Title: Ubiquitin conjugation factor E4 A (UBE4A), Bos taurus

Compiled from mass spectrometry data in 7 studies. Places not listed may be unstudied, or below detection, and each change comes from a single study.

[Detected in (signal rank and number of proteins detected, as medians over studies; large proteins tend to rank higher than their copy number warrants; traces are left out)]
kidney; rank 1600 of 5200 (1 study)
submandibular gland; rank 1500 of 3100 (1 study)
granulosa cells; rank 2200 of 4100 (1 study)
arcuate nucleus; rank 2500 of 4300 (1 study)
anterior pituitary; rank 2600 of 3800 (1 study)
myoblasts; rank 3300 of 4800 (1 study)

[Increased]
heat inactivation after EV depletion vs no heat inactivation, in small extracellular vesicles isolated by ultracentrifugation from foetal bovine serum: 1.6-fold (n=3)
heat inactivation after EV depletion vs heat inactivation before EV depletion, in small extracellular vesicles isolated by ultracentrifugation from foetal bovine serum: 2.1-fold (n=3)